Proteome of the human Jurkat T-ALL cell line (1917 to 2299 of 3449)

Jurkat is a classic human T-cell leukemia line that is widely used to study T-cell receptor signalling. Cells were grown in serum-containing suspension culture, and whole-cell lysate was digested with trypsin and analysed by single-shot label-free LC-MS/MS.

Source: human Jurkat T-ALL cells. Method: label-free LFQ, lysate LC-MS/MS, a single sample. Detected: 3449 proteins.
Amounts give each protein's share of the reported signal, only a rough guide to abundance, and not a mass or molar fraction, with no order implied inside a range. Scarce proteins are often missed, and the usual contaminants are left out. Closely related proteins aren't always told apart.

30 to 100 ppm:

| gene name | protein |
| --- | --- |
| ANKHD1 | Ankyrin repeat and KH domain-containing protein 1 |
| AQR | RNA helicase aquarius |
| ARHGAP45 | Rho GTPase-activating protein 45 |
| ARL1 | ADP-ribosylation factor-like protein 1 |
| ARL8B | ADP-ribosylation factor-like protein 8B |
| ATG3 | Ubiquitin-like-conjugating enzyme ATG3 |
| BIN2 | Bridging integrator 2 |
| BZW1 | eIF5-mimic protein 2 |
| CAMK2G | Calcium/calmodulin-dependent protein kinase type II subunit gamma |
| CCDC6 | Coiled-coil domain-containing protein 6 |
| CDC73 | Parafibromin |
| CHAF1B | Chromatin assembly factor 1 subunit B |
| CKS1B | Cyclin-dependent kinases regulatory subunit 1 |
| COPS7B | COP9 signalosome complex subunit 7b |
| CRNKL1 | Crooked neck-like protein 1 |
| CSTF3 | Cleavage stimulation factor subunit 3 |
| CTSB | Cathepsin B |
| DCAF13 | DDB1- and CUL4-associated factor 13 |
| DCAF7 | DDB1- and CUL4-associated factor 7 |
| DCPS | m7GpppX diphosphatase |
| DCTN3 | Dynactin subunit 3 |
| DDRGK1 | DDRGK domain-containing protein 1 |
| DHX16 | Pre-mRNA-splicing factor ATP-dependent RNA helicase DHX16 |
| DIDO1 | Death-inducer obliterator 1 |
| DOHH | Deoxyhypusine hydroxylase |
| DUS3L | tRNA-dihydrouridine(47) synthase [NAD(P)(+)]-like |
| EDC3 | Enhancer of mRNA-decapping protein 3 |
| EIF2B5 | Translation initiation factor eIF2B subunit epsilon |
| ENDOD1 | Endonuclease domain-containing 1 protein |
| ERLIN1 | Erlin-1 |
| EXOSC2 | Exosome complex component RRP4 |
| FAF2 | FAS-associated factor 2 |
| FAR1 | Fatty acyl-CoA reductase 1 |
| FECH | Ferrochelatase, mitochondrial |
| FHIP2A | FHF complex subunit HOOK interacting protein 2A |
| GLUL | Glutamine synthetase |
| GRK2 | Beta-adrenergic receptor kinase 1 |
| HM13 | Signal peptide peptidase |
| HPF1 | Histone PARylation factor 1 |
| IMPDH1 | Inosine-5'-monophosphate dehydrogenase 1 |
| ISOC1 | Isochorismatase domain-containing protein 1 |
| IWS1 | Protein IWS1 homolog |
| KDM3B | Lysine-specific demethylase 3B |
| KRI1 | Protein KRI1 homolog |
| LAS1L | Ribosomal biogenesis protein LAS1L |
| LIMK2 | LIM domain kinase 2 |
| LYRM7 | Complex III assembly factor LYRM7 |
| MAK16 | Protein MAK16 homolog |
| MAP1S | Microtubule-associated protein 1S |
| MIS18A | Protein Mis18-alpha |
| MRPL39 | Large ribosomal subunit protein mL39 |
| MYEF2 | Myelin expression factor 2 |
| NDUFA6 | NADH dehydrogenase [ubiquinone] 1 alpha subcomplex subunit 6 |
| NDUFS6 | NADH dehydrogenase [ubiquinone] iron-sulfur protein 6, mitochondrial |
| NDUFS8 | NADH dehydrogenase [ubiquinone] iron-sulfur protein 8, mitochondrial |
| NECAP2 | Adaptin ear-binding coat-associated protein 2 |
| NFKB1 | Nuclear factor NF-kappa-B p105 subunit |
| NIF3L1 | NIF3-like protein 1 |
| NOC4L | Nucleolar complex protein 4 homolog |
| NOL10 | Nucleolar protein 10 |
| NOL9 | Polynucleotide 5'-hydroxyl-kinase NOL9 |
| NOP10 | H/ACA ribonucleoprotein complex subunit 3 |
| NUDT2 | Bis(5'-nucleosyl)-tetraphosphatase [asymmetrical] |
| NUDT3 | Diphosphoinositol polyphosphate phosphohydrolase 1 |
| OSTF1 | Osteoclast-stimulating factor 1 |
| PALM2AKAP2 | PALM2-AKAP2 fusion protein |
| PARN | Poly(A)-specific ribonuclease PARN |
| PCID2 | PCI domain-containing protein 2 |
| PDXP | Chronophin |
| PGRMC2 | Membrane-associated progesterone receptor component 2 |
| POLD3 | DNA polymerase delta subunit 3 |
| PPAN | Suppressor of SWI4 1 homolog |
| PPP1CC | Serine/threonine-protein phosphatase PP1-gamma catalytic subunit |
| PPP4R3A | Serine/threonine-protein phosphatase 4 regulatory subunit 3A |
| PRPF38B | Pre-mRNA-splicing factor 38B |
| PTER | N-acetyltaurine hydrolase |
| PURA | Transcriptional activator protein Pur-alpha |
| RALA | Ras-related protein Ral-A |
| RBM22 | Pre-mRNA-splicing factor RBM22 |
| RELA | Transcription factor p65 |
| RIF1 | Telomere-associated protein RIF1 |
| RNF40 | E3 ubiquitin-protein ligase BRE1B |
| RPAP3 | RNA polymerase II-associated protein 3 |
| RRP12 | RRP12-like protein |
| RRP9 | U3 small nucleolar RNA-interacting protein 2 |
| SAFB2 | Scaffold attachment factor B2 |
| SARS2 | Serine--tRNA ligase, mitochondrial |
| SCRN2 | Secernin-2 |
| SEPTIN11 | Septin-11 |
| SLC29A1 | Equilibrative nucleoside transporter 1 |
| SLC4A1AP | Kanadaptin |
| SPTLC1 | Serine palmitoyltransferase 1 |
| SSR1 | Translocon-associated protein subunit alpha |
| STXBP1 | Syntaxin-binding protein 1 |
| THOC1 | THO complex subunit 1 |
| THOC6 | THO complex subunit 6 |
| TIGAR | Fructose-2,6-bisphosphatase TIGAR |
| TNPO2 | Transportin-2 |
| TRAF3IP3 | TRAF3-interacting JNK-activating modulator |
| TRNT1 | CCA tRNA nucleotidyltransferase 1, mitochondrial |
| UBE2L6 | Ubiquitin/ISG15-conjugating enzyme E2 L6 |
| UBE2S | Ubiquitin-conjugating enzyme E2 S |
| UFL1 | E3 UFM1-protein ligase 1 |
| USP15 | Ubiquitin carboxyl-terminal hydrolase 15 |
| UTP14A/UTP14C | U3 small nucleolar RNA-associated protein 14 homolog A |
| VPS33A | Vacuolar protein sorting-associated protein 33A |
| WDR18 | WD repeat-containing protein 18 |
| WTAP | Pre-mRNA-splicing regulator WTAP |
| YTHDF3 | YTH domain-containing family protein 3 |
| ZC3H18 | Zinc finger CCCH domain-containing protein 18 |
| ZPR1 | Zinc finger protein ZPR1 |

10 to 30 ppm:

| gene | protein |
| --- | --- |
| AARS2 | Alanine--tRNA ligase, mitochondrial |
| ACADS | Short-chain specific acyl-CoA dehydrogenase, mitochondrial |
| ACADSB | Short/branched chain specific acyl-CoA dehydrogenase, mitochondrial |
| ACBD7 | Acyl-CoA-binding domain-containing protein 7 |
| ACSF2 | Medium-chain acyl-CoA ligase ACSF2, mitochondrial |
| ACTR1B | Beta-centractin |
| ACYP1 | Acylphosphatase-1 |
| AFG3L2/ANK2 | Mitochondrial inner membrane m-AAA protease component AFG3L2 |
| AGFG1 | Arf-GAP domain and FG repeat-containing protein 1 |
| AK3 | GTP:AMP phosphotransferase AK3, mitochondrial |
| AKAP8L | A-kinase anchor protein 8-like |
| ALDH16A1 | Aldehyde dehydrogenase family 16 member A1 |
| AMPD2 | AMP deaminase 2 |
| ANKFY1 | Rabankyrin-5 |
| AP2S1 | AP-2 complex subunit sigma |
| AP3B1/AP3B2 | AP-3 complex subunit beta-1 |
| AP3D1 | AP-3 complex subunit delta-1 |
| APBB1IP | Amyloid beta A4 precursor protein-binding family B member 1-interacting protein |
| ARFGAP1 | ADP-ribosylation factor GTPase-activating protein 1 |
| ARFGAP2 | ADP-ribosylation factor GTPase-activating protein 2 |
| ARFIP1 | Arfaptin-1 |
| ARMC1 | Armadillo repeat-containing protein 1 |
| ARPC1A | Actin-related protein 2/3 complex subunit 1A |
| ASAH1 | Acid ceramidase |
| ATAD1 | Outer mitochondrial transmembrane helix translocase |
| ATG4B | Cysteine protease ATG4B |
| ATP5F1EP2/ATP5F1E | ATP synthase subunit epsilon-like protein, mitochondrial |
| ATP6V1C1 | V-type proton ATPase subunit C 1 |
| ATP6V1H | V-type proton ATPase subunit H |
| BAZ1A | Bromodomain adjacent to zinc finger domain protein 1A |
| BCL7A/BCL7B | B-cell CLL/lymphoma 7 protein family member A |
| BMI1/PCGF2 | Polycomb complex protein BMI-1 |
| BMS1 | Ribosome biogenesis protein BMS1 homolog |
| BRK1 | Protein BRICK1 |
| C11orf54 | Ester hydrolase C11orf54 |
| CCDC12 | Coiled-coil domain-containing protein 12 |
| CCDC86 | Coiled-coil domain-containing protein 86 |
| CCDC97 | Coiled-coil domain-containing protein 97 |
| CFDP1 | Craniofacial development protein 1 |
| CGGBP1 | CGG triplet repeat-binding protein 1 |
| CHAMP1 | Chromosome alignment-maintaining phosphoprotein 1 |
| CHCHD4 | Mitochondrial intermembrane space import and assembly protein 40 |
| CHMP4A | Charged multivesicular body protein 4a |
| CHRAC1 | Chromatin accessibility complex protein 1 |
| CIAO2B | Cytosolic iron-sulfur assembly component 2B |
| CISD2 | CDGSH iron-sulfur domain-containing protein 2 |
| CLPX | ATP-dependent clpX-like chaperone, mitochondrial |
| CLTB | Clathrin light chain B |
| CNOT9 | CCR4-NOT transcription complex subunit 9 |
| COA6 | Cytochrome c oxidase assembly factor 6 homolog |
| CSNK1A1/CSNK1A1L | Casein kinase I isoform alpha |
| DAXX | Death domain-associated protein 6 |
| DCUN1D5 | DCN1-like protein 5 |
| DDX10 | Probable ATP-dependent RNA helicase DDX10 |
| DDX20 | Probable ATP-dependent RNA helicase DDX20 |
| DDX52 | Probable ATP-dependent RNA helicase DDX52 |
| DDX56 | Probable ATP-dependent RNA helicase DDX56 |
| DHRS7 | Dehydrogenase/reductase SDR family member 7 |
| DHX36 | ATP-dependent DNA/RNA helicase DHX36 |
| DNAAF10 | Dynein axonemal assembly factor 10 |
| DNAAF5 | Dynein axonemal assembly factor 5 |
| DNAJC11 | DnaJ homolog subfamily C member 11 |
| DNTT | DNA nucleotidylexotransferase |
| DNTTIP2 | Deoxynucleotidyltransferase terminal-interacting protein 2 |
| DR1 | Protein Dr1 |
| ECHDC1 | Ethylmalonyl-CoA decarboxylase |
| EEA1 | Early endosome antigen 1 |
| EED | Polycomb protein EED |
| EIF2B2 | Translation initiation factor eIF2B subunit beta |
| EIPR1 | EARP and GARP complex-interacting protein 1 |
| ELF1/ELF4 | ETS-related transcription factor Elf-1 |
| ELP2 | Elongator complex protein 2 |
| EMC2 | ER membrane protein complex subunit 2 |
| EMC8 | ER membrane protein complex subunit 8 |
| EMD | Emerin |
| ENOPH1 | Enolase-phosphatase E1 |
| EPS15 | Epidermal growth factor receptor substrate 15 |
| ERAP2 | Endoplasmic reticulum aminopeptidase 2 |
| ERI1 | 3'-5' exoribonuclease 1 |
| ESF1 | ESF1 homolog |
| EXOSC1 | Exosome complex component CSL4 |
| EXOSC8 | Exosome complex component RRP43 |
| EXOSC9 | Exosome complex component RRP45 |
| EZH2 | Histone-lysine N-methyltransferase EZH2 |
| FADS1 | Acyl-CoA (8-3)-desaturase |
| FAHD2A | Oxaloacetate tautomerase FAHD2A, mitochondrial |
| FAM114A2 | Protein FAM114A2 |
| FAM50A/FAM50B | Protein FAM50A |
| FKBP15 | FK506-binding protein 15 |
| FLYWCH2/FLYWCH1 | FLYWCH family member 2 |
| FNTA | Protein farnesyltransferase/geranylgeranyltransferase type-1 subunit alpha |
| FXN | Frataxin, mitochondrial |
| GABPA | GA-binding protein alpha chain |
| GAMT | Guanidinoacetate N-methyltransferase |
| GBF1 | Golgi-specific brefeldin A-resistance guanine nucleotide exchange factor 1 |
| GBP1/GBP2 | Guanylate-binding protein 1 |
| GGH | Gamma-glutamyl hydrolase |
| GIGYF2 | GRB10-interacting GYF protein 2 |
| GINS1 | DNA replication complex GINS protein PSF1 |
| GINS3 | DNA replication complex GINS protein PSF3 |
| GINS4 | DNA replication complex GINS protein SLD5 |
| GLB1/GLB1L | Beta-galactosidase |
| GMFB | Glia maturation factor beta |
| GNE | Bifunctional UDP-N-acetylglucosamine 2-epimerase/N-acetylmannosamine kinase |
| GPX4 | Phospholipid hydroperoxide glutathione peroxidase GPX4 |
| GTF2B | Transcription initiation factor IIB |
| GTF3C1 | General transcription factor 3C polypeptide 1 |
| GTPBP1 | GTP-binding protein 1 |
| GTSF1 | Gametocyte-specific factor 1 |
| GYS1 | Glycogen [starch] synthase, muscle |
| HACD3 | Very-long-chain (3R)-3-hydroxyacyl-CoA dehydratase 3 |
| HECTD1 | E3 ubiquitin-protein ligase HECTD1 |
| HEXA | Beta-hexosaminidase subunit alpha |
| HGS | Hepatocyte growth factor-regulated tyrosine kinase substrate |
| HIBADH | 3-hydroxyisobutyrate dehydrogenase, mitochondrial |
| HIKESHI | Protein Hikeshi |
| HLA-B | HLA class I histocompatibility antigen, B alpha chain |
| HLA-C | HLA class I histocompatibility antigen, C alpha chain |
| HMBS | Porphobilinogen deaminase |
| HPCAL1/HPCA | Hippocalcin-like protein 1 |
| IKZF2/IKZF4 | Zinc finger protein Helios |
| ILK | Scaffold protein ILK |
| IRGQ | Immunity-related GTPase family Q protein |
| IVD | Isovaleryl-CoA dehydrogenase, mitochondrial |
| KCTD12/KCTD16 | BTB/POZ domain-containing protein KCTD12 |
| KIF15 | Kinesin-like protein KIF15 |
| KIF22 | Kinesin-like protein KIF22 |
| KIF4A/KIF4B/KIF6 | Chromosome-associated kinesin KIF4A |
| LACTB | Serine beta-lactamase-like protein LACTB, mitochondrial |
| LAMTOR3 | Ragulator complex protein LAMTOR3 |
| LAMTOR5 | Ragulator complex protein LAMTOR5 |
| LEO1 | RNA polymerase-associated protein LEO1 |
| LGMN | Legumain |
| LIN7C/LIN7A/LIN7B | Protein lin-7 homolog C |
| LNPEP | Leucyl-cystinyl aminopeptidase |
| MAD2L1 | Mitotic spindle assembly checkpoint protein MAD2A |
| MAPKAPK2 | MAP kinase-activated protein kinase 2 |
| MAPT | Microtubule-associated protein tau |
| MCRIP1 | Mapk-regulated corepressor-interacting protein 1 |
| MED20 | Mediator of RNA polymerase II transcription subunit 20 |
| MOB3A | MOB kinase activator 3A |
| MOB4 | MOB-like protein phocein |
| MOGS | Mannosyl-oligosaccharide glucosidase |
| MORF4L1 | Mortality factor 4-like protein 1 |
| MPC2 | Mitochondrial pyruvate carrier 2 |
| MPDU1 | Mannose-P-dolichol utilization defect 1 protein |
| MPHOSPH10 | U3 small nucleolar ribonucleoprotein protein MPP10 |
| MPI | Mannose-6-phosphate isomerase |
| MRI1 | Methylthioribose-1-phosphate isomerase |
| MRPL1 | Large ribosomal subunit protein uL1m |
| MRPL15 | Large ribosomal subunit protein uL15m |
| MRPL3 | Large ribosomal subunit protein uL3m |
| MRPL4 | Large ribosomal subunit protein uL4m |
| MRPL45 | Large ribosomal subunit protein mL45 |
| MRPS17 | Small ribosomal subunit protein uS17m |
| MRPS34 | Small ribosomal subunit protein mS34 |
| MTX1 | Metaxin-1 |
| MVD | Diphosphomevalonate decarboxylase |
| NAPG | Gamma-soluble NSF attachment protein |
| NCBP3 | Nuclear cap-binding protein subunit 3 |
| NCK1 | SH2/SH3 adapter protein NCK1 |
| NDUFA3 | NADH dehydrogenase [ubiquinone] 1 alpha subcomplex subunit 3 |
| NDUFB4 | NADH dehydrogenase [ubiquinone] 1 beta subcomplex subunit 4 |
| NDUFS7 | NADH dehydrogenase [ubiquinone] iron-sulfur protein 7, mitochondrial |
| NELFCD | Negative elongation factor C/D |
| NELFE | Negative elongation factor E |
| NENF | Neudesin |
| NIT1 | Deaminated glutathione amidase |
| NLN | Neurolysin, mitochondrial |
| NOL11 | Nucleolar protein 11 |
| NPC2 | NPC intracellular cholesterol transporter 2 |
| NPTN | Neuroplastin |
| NSD2 | Histone-lysine N-methyltransferase NSD2 |
| NUDT4 | Diphosphoinositol polyphosphate phosphohydrolase 2 |
| NUP37 | Nucleoporin Nup37 |
| OGA | Protein O-GlcNAcase |
| OGFOD1 | Prolyl 3-hydroxylase OGFOD1 |
| OGT | UDP-N-acetylglucosamine--peptide N-acetylglucosaminyltransferase 110 kDa subunit |
| OSBPL11 | Oxysterol-binding protein-related protein 11 |
| PAAF1 | Proteasomal ATPase-associated factor 1 |
| PAF1 | RNA polymerase II-associated factor 1 homolog |
| PC | Pyruvate carboxylase, mitochondrial |
| PDE6D | Retinal rod rhodopsin-sensitive cGMP 3',5'-cyclic phosphodiesterase subunit delta |
| PEX19 | Peroxisomal biogenesis factor 19 |
| PHIP | PH-interacting protein |
| PIGS | GPI-anchor transamidase component PIGS |
| PIN4 | Peptidyl-prolyl cis-trans isomerase NIMA-interacting 4 |
| PITPNA | Phosphatidylinositol transfer protein alpha isoform |
| PKN1 | Serine/threonine-protein kinase N1 |
| POLE | DNA polymerase epsilon catalytic subunit A |
| POLR1D | DNA-directed RNA polymerases I and III subunit RPAC2 |
| POLR1G | DNA-directed RNA polymerase I subunit RPA34 |
| POLR2C | DNA-directed RNA polymerase II subunit RPB3 |
| POLR2E | DNA-directed RNA polymerases I, II, and III subunit RPABC1 |
| POLR2G | DNA-directed RNA polymerase II subunit RPB7 |
| PPIL4 | Peptidyl-prolyl cis-trans isomerase-like 4 |
| PPM1A | Protein phosphatase 1A |
| PPP3R1 | Calcineurin subunit B type 1 |
| PRRC1 | Protein PRRC1 |
| PRXL2A | Peroxiredoxin-like 2A |
| PSPH | Phosphoserine phosphatase |
| PTDSS1 | Phosphatidylserine synthase 1 |
| PTP4A2 | Protein tyrosine phosphatase type IVA 2 |
| PUM1 | Pumilio homolog 1 |
| PUS7 | Pseudouridylate synthase 7 homolog |
| PYCR3 | Pyrroline-5-carboxylate reductase 3 |
| QTRT2 | Queuine tRNA-ribosyltransferase accessory subunit 2 |
| RAB10 | Ras-related protein Rab-10 |
| RBBP9 | Serine hydrolase RBBP9 |
| RBM33 | RNA-binding protein 33 |
| RBPJ | Recombining binding protein suppressor of hairless |
| REPS1/REPS2 | RalBP1-associated Eps domain-containing protein 1 |
| RGS10 | Regulator of G-protein signaling 10 |
| RIDA | 2-iminobutanoate/2-iminopropanoate deaminase |
| RPF2 | Ribosome production factor 2 homolog |
| RPL7L1 | Ribosomal protein uL30-like |
| RPRD1A | Regulation of nuclear pre-mRNA domain-containing protein 1A |
| RPRD2 | Regulation of nuclear pre-mRNA domain-containing protein 2 |
| RRP7A/RRP7BP | Ribosomal RNA-processing protein 7 homolog A |
| RRS1 | Ribosome biogenesis regulatory protein homolog |
| RSRC2 | Arginine/serine-rich coiled-coil protein 2 |
| SAP30BP | SAP30-binding protein |
| SCAF8 | SR-related and CTD-associated factor 8 |
| SDCBP | Syntenin-1 |
| SEC11A | Signal peptidase complex catalytic subunit SEC11A |
| SEC61B | Protein transport protein Sec61 subunit beta |
| SFXN3 | Sideroflexin-3 |
| SH3GLB1 | Endophilin-B1 |
| SLC25A1 | Tricarboxylate transport protein, mitochondrial |
| SLC25A12 | Electrogenic aspartate/glutamate antiporter SLC25A12, mitochondrial |
| SLFN5/SLFN12/SLFN13/… | Schlafen family member 5 |
| SMYD5 | Protein-lysine N-trimethyltransferase SMYD5 |
| SNX12 | Sorting nexin-12 |
| SNX27 | Sorting nexin-27 |
| SORT1 | Sortilin |
| SP1 | Transcription factor Sp1 |
| SPC24 | Kinetochore protein Spc24 |
| SPCS3 | Signal peptidase complex subunit 3 |
| SPN | Leukosialin |
| SRP19 | Signal recognition particle 19 kDa protein |
| SRPK2 | SRSF protein kinase 2 |
| STAMBP | STAM-binding protein |
| STK39 | STE20/SPS1-related proline-alanine-rich protein kinase |
| STX7 | Syntaxin-7 |
| SUPT4H1 | Transcription elongation factor SPT4 |
| TACO1 | Translational activator of cytochrome c oxidase 1 |
| TAOK1 | Serine/threonine-protein kinase TAO1 |
| TATDN1 | Deoxyribonuclease TATDN1 |
| TBC1D15 | TBC1 domain family member 15 |
| TCF7 | Transcription factor 7 |
| TERF2 | Telomeric repeat-binding factor 2 |
| THOC5 | THO complex subunit 5 |
| TIMM10 | Mitochondrial import inner membrane translocase subunit Tim10 |
| TIMM8B | Mitochondrial import inner membrane translocase subunit Tim8 B |
| TMED8 | Protein TMED8 |
| TMEM263 | Transmembrane protein 263 |
| TMEM43 | Transmembrane protein 43 |
| TMX2 | Thioredoxin-related transmembrane protein 2 |
| TP53RK | EKC/KEOPS complex subunit TP53RK |
| TTC4 | Tetratricopeptide repeat protein 4 |
| UBQLN2 | Ubiquilin-2 |
| UBR5 | E3 ubiquitin-protein ligase UBR5 |
| UPF2 | Regulator of nonsense transcripts 2 |
| UTP15 | U3 small nucleolar RNA-associated protein 15 homolog |
| VLDLR | Very low-density lipoprotein receptor |
| VPS36 | Vacuolar protein-sorting-associated protein 36 |
| WASF2 | Actin-binding protein WASF2 |
| WRNIP1 | ATPase WRNIP1 |
| XAB2 | Pre-mRNA-splicing factor SYF1 |
| YTHDC1 | YTH domain-containing protein 1 |
| ZMYM2 | Zinc finger MYM-type protein 2 |
| ZNF330 | Zinc finger protein 330 |